**CLDN4, Claudin-4 in Homo sapiens**

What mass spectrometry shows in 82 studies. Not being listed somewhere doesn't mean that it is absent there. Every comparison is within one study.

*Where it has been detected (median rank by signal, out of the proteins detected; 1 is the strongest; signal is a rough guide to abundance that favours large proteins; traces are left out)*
• jejunal enterocytes: #570 of 6200 (1 study)
• intestinal organoid monolayers: #910 of 6300 (1 study)
• OE33 cells: #860 of 5500 (1 study)
• trophectoderm-like cells: #1200 of 8600 (1 study)
• colon goblet cells: #1300 of 6800 (1 study)
• intestinal organoid monolayers (Homo sapiens with microbial community): #1300 of 6300 (1 study)
• jejunal mucosa: #1300 of 6400 (1 study)
• IMR-90 cells: #1500 of 7500 (1 study)
• liver metastasis: #1500 of 7000 (1 study)
• jejunal enteroids: #1600 of 6700 (1 study)
• prostate cancer organoids: #1700 of 7100 (1 study)
• MCF10A cells: #2200 of 7800 (2 studies, 2200 to 2300)
• nasal epithelium ALI culture (Homo sapiens with Severe acute respiratory syndrome coronavirus 2): #1800 of 4300 (1 study)
• A431 cells: #2200 of 6200 (2 studies, 1700 to 2600)
• nasal epithelium ALI culture: #1800 of 4300 (1 study)
• AGS cells: #2000 of 5300 (3 studies, 1100 to 2600)
• colon mucosa: #1800 of 4200 (1 study)
• T47D cells: #2500 of 6900 (1 study)
• gastric cancer cell lines: #2600 of 7500 (1 study)
• PANC-1 cells: #2500 of 6200 (2 studies, 1400 to 3600)
• DLD-1 cells: #2000 of 3800 (3 studies, 1700 to 2300)
• pancreatic tumor: #2900 of 7600 (1 study)
• HT-29 cells: #3400 of 9100 (3 studies, 2500 to 3900)
• SCC61 cells: #2100 of 3300 (1 study)
• SK-MEL-147 cells: #3300 of 8000 (1 study)
• HPAC cells: #3000 of 6100 (1 study)
• colon organoids: #3300 of 7500 (1 study)
• colorectal cancer organoids: #3100 of 6200 (1 study)
• MCF7 and T47D cells: #3500 of 7400 (1 study)
• OECM-1 cells: #3300 of 6700 (1 study)
• transplanted colon organoids: #2800 of 4700 (1 study)
• HCT116 cells: #3500 of 7200 (7 studies, 2600 to 4900)
• SW480 cells: #3600 of 7500 (2 studies, 2200 to 5000)
• NCI-H292 cells: #3200 of 6000 (1 study)
• MCF7 cells: #3600 of 7300 (6 studies, 920 to 5700)
• intestinal epithelial cell monolayers: #3200 of 5500 (1 study)
• Calu-3 cells: #3900 of 7400 (1 study)
• Ishikawa cells: #4100 of 6800 (1 study)
• Caco-2 cells: #4300 of 7400 (1 study)
• Huh7 cells: #4300 of 7200 (1 study)
• Calu-3 cells (Homo sapiens with Severe acute respiratory syndrome coronavirus 2): #4400 of 7400 (1 study)
• EBC-1 cells: #4300 of 7100 (1 study)
• MDA-MB-231 cells: #4200 of 6600 (5 studies, 950 to 6100)
• metastatic pancreatic ductal adenocarcinoma tumor: #4300 of 7000 (1 study)
• Caco-2 cells (Homo sapiens with Severe acute respiratory syndrome coronavirus 2): #4500 of 7400 (1 study)
• SNU-C5 cells: #4700 of 8000 (1 study)
• SNU-C5 cells (Homo sapiens with Escherichia coli): #5000 of 9100 (1 study)
• enteroids: #4200 of 6300 (1 study)
• placenta barrier model: #4500 of 7200 (1 study)
• PC-3 cells: #4600 of 7200 (2 studies, 4500 to 4600)
• NCI-H1568 cells: #4700 of 7200 (1 study)
• 22Rv1 cells: #4900 of 7300 (1 study)
• PSN1 cells: #5600 of 8900 (1 study)
• ovarian tumor: #6200 of 8900 (1 study)
• head and neck squamous cell carcinoma tumor: #6400 of 9200 (1 study)

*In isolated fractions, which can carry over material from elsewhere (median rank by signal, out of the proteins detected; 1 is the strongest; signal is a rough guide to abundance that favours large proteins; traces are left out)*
• PANC-1 cells, extracellular vesicles: #68 of 2500 (1 study)
• MCF10A cells, extracellular vesicles: #160 of 1300 (2 studies, 34 to 280)
• AGS cells, extracellular vesicles: #170 of 1400 (1 study)
• amniotic fluid, extracellular vesicles: #320 of 4100 (2 studies, 270 to 360)
• AGS cells, extracellular vesicles (Homo sapiens with Helicobacter pylori): #210 of 1600 (1 study)
• LoVo cells, extracellular vesicles: #340 of 2000 (1 study)
• ascites, extracellular vesicles: #610 of 2900 (1 study)
• IMR-90 cells, soluble fraction: #1300 of 7100 (1 study)

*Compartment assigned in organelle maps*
• plasma membrane: U2OS cells
• mitochondrion (UniProt gives cell junction and tight junction): NCI-H1568 cells

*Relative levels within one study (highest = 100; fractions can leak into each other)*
• esophagus cancer cell lines 100, large intestine cancer cell lines 72, kidney cancer cell lines 54, breast cancer cell lines 51, down to skin cancer cell lines 8
• MCF7 cells 100, A431 cells 49, SK-MEL-147 cells 32, NCI-H1975 cells 8
• HPAC cells 100, PANC-1 cells 61, Panc 10.05 cells 27, AsPC-1 cells 20
• NCI-H1975 cells culture medium 100, NCI-H1437 cells culture medium 24

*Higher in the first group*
• differentiated epithelial cells of human colon organoids grown in vitro vs stem cells of human colon organoids grown in vitro | differentiated cells vs stem cells | 2.2-fold (n=3)
• human HCT116 cells with auxin-inducible degron-tagged UPF1 | auxin-induced UPF1 depletion (12 h) vs DMSO | 2-fold (n=3)
• human HCT116 cells with auxin-inducible degron-tagged UPF1 | auxin-induced UPF1 depletion (15 h) vs DMSO | 1.8-fold (n=5)
• human HCT116 cells with auxin-inducible degron-tagged UPF1 | auxin-induced UPF1 depletion (18 h) vs DMSO | 1.7-fold (n=5)
• human HCT116 cells with auxin-inducible degron-tagged UPF1 | auxin-induced UPF1 depletion (24 h) vs DMSO | 3.4-fold (n=4)
• human HT29 colorectal cancer cells | PHD2 and GSTP1 double knockout vs control | 1.6-fold (n=3)
• human Huh7 cells | 10 µM DUBTAC A1 (48 h) vs DMSO | 1.6-fold (n=3)
• human jejunal enteroids derived from adult stem cells | basal-out suspension culture vs Matrigel culture, both in differentiation medium for 6 days | 1.6-fold (n=4)
• human LNCaP cells grown in charcoal-stripped serum medium | 10 nM R1881 vs ethanol vehicle | 2.7-fold (n=3)
• human MCF7 breast cancer cells | long-term estrogen-deprived (LTED) vs parental, both serum-starved and unstimulated | 9.1-fold (n=3)
• human MDA-MB-231 breast cancer cells | PLXNB2 siRNA knockdown vs control siRNA, both as clusters | 1.7-fold (n=3)
• human PANC-1 pancreatic cancer cells | RMC-7977 (168 h) vs DMSO | 4.1-fold (n=3)
• small extracellular vesicles from human triple-negative breast cancer cells | chloroquine vs untreated | 1.9-fold (n=3)
• small extracellular vesicles from human triple-negative breast cancer cells | chloroquine vs untreated, both in MAP1LC3B knockout | 2.1-fold (n=2)

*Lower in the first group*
• human Calu-3 cells | SARS-CoV-2 infection (24 h) vs mock | 1.3-fold (n=3)
• human HCT116 colorectal cancer cells | BRG1 knockout after 8 months vs early time point | 1.9-fold (n=2)
• NP-40-soluble fraction of human IMR90 lung fibroblasts | replicative senescent vs proliferative | 1.5-fold (n=4)
• NP-40-soluble fraction of human IMR90 lung fibroblasts | replicative senescent vs proliferative, both ATP-supplemented | 1.6-fold (n=4)
• total lysate of human IMR90 lung fibroblasts | replicative senescent vs proliferative | 1.5-fold (n=4)
• proliferative early-passage human IMR90 lung fibroblasts | Inflachromene (5 days) vs untreated | quantified only in untreated (n=3)
• proliferative early-passage human IMR90 lung fibroblasts | DMAG-17 (3 days) vs untreated | 2.5-fold (n=3)
• human IMR90 lung fibroblasts | replicative senescent vs proliferative cells | 1.8-fold (n=4)
• human IMR90 lung fibroblasts | replicative senescence vs proliferative cells | 2.2-fold (n=4)
• human IMR90 lung fibroblasts | replicative senescence vs proliferative | 1.5-fold (n=4)
• human IMR90 lung fibroblasts | replicative senescence vs proliferative, both treated with 8 uM Bortezomib for 4 h | 1.6-fold (n=4)
• human induced pluripotent stem cells differentiated into keratinocytes in culture | passage 0 vs day 17 of differentiation | 9-fold (n=5)
• early-stage non-small cell lung cancer tumours | squamous cell carcinoma vs adenocarcinoma | 1.4-fold (n=32)
• human PANC-1 pancreatic carcinoma cells | vvDD-IL15 vaccinia virus infection vs mock | 1.4-fold (n=4)
• human PANC-1 pancreatic carcinoma cells | vvDD-IL2 vaccinia virus infection vs mock | 1.6-fold (n=4)
• patient-derived organoids from metastatic prostate cancer (line B110L) | olaparib plus abiraterone (24 h) vs untreated | 1.6-fold (n=2)
• human RWPE-1 benign prostate epithelial cells | KSFM vs MEM culture medium in RWPE-1 cells | 3.4-fold (n=3)

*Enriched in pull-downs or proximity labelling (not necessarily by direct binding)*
• probe-labelled, click-enriched proteins from human PANC-1 cells overexpressing ZDHHC20 | ZDHHC20(Y181G) vs wild-type ZDHHC20, both labelled with 18-Bz probe | 2.3-fold (n=4)
• NeutrAvidin pull-downs from polarized human T84 cell monolayers on transwell inserts | basolateral biotinylated pull-down vs non-biotinylated background | 4.8-fold (n=4)

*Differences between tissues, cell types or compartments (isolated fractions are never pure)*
• conditioned medium of human DiFi colorectal cancer cells | exomeres vs extracellular vesicle pellet, 2D culture | quantified only in EV pellet 2D (n=3)
• conditioned medium of human DiFi colorectal cancer cells | supermeres vs extracellular vesicle pellet, 2D culture | quantified only in EV pellet 2D (n=3)

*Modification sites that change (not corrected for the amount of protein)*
• S194 phosphorylation (O14493): human OVCAR5 ovarian cancer cells | cisplatin for 24 h vs untreated, V5 control cells | 6.4-fold lower (n=4)
• S194 phosphorylation (O14493): human OVCAR5 ovarian cancer cells | cisplatin for 24 h vs untreated, V5-CT45 cells | 2.8-fold lower (n=4)